## 5577678 (Calcyclin-binding protein) in Aedes aegypti [Q16JJ2]

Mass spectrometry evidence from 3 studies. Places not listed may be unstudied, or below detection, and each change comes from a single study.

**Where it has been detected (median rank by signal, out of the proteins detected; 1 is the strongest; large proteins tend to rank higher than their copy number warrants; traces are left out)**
• Aag-2 cells  no. 540 of 1400 (1 study)
• Aag-2 cells (Aedes aegypti with Chikungunya virus)  no. 630 of 1300 (1 study)
• testis (Aedes aegypti with Wolbachia pipientis)  no. 860 of 2400 (1 study)
• midgut  no. 2000 of 2900 (1 study)

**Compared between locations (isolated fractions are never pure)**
• early embryo vs testis — Aedes aegypti — quantified only in testis (n=3)